Blood metabolites of adolescents with polycystic ovary syndrome during an oral glucose tolerance test

Adolescent girls with polycystic ovary syndrome, an endocrine disorder frequently linked to insulin resistance, drank a standard glucose load after an overnight fast. Blood collected in EDTA tubes two hours after the drink was compared with the fasting sample.

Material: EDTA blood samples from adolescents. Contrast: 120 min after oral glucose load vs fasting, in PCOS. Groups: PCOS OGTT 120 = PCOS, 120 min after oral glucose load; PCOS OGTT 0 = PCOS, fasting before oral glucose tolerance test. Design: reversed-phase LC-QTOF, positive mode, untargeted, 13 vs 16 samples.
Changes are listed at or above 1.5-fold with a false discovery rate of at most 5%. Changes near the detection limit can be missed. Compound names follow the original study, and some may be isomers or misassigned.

Of 71 compounds compared, 3 were higher and 3 lower in “PCOS OGTT 120” than in “PCOS OGTT 0”.

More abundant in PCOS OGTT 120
3-Hydroxybenzaldehyde: 13-fold, q=1e-12; Hippuric acid: 8.1-fold, q=4e-10; Glycochenodeoxycholic acid: 2.1-fold, q=0.02.

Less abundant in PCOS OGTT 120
CAR 12:1 (tentative): 3.3-fold, q=0.004; Alpha-linolenic acid: 2-fold, q=0.0002; Hexanoylcarnitine (tentative): 1.8-fold, q=0.001.

Hippuric acid is the glycine conjugate of benzoate, a preservative common in glucose test drinks, so its rise and that of the aromatic aldehyde probably come from the beverage and not from glucose handling. The fall in dodecenoylcarnitine, hexanoylcarnitine and alpha-linolenic acid fits insulin-driven suppression of fat breakdown. The rise in a glycine-conjugated bile acid is consistent with bile release after ingestion.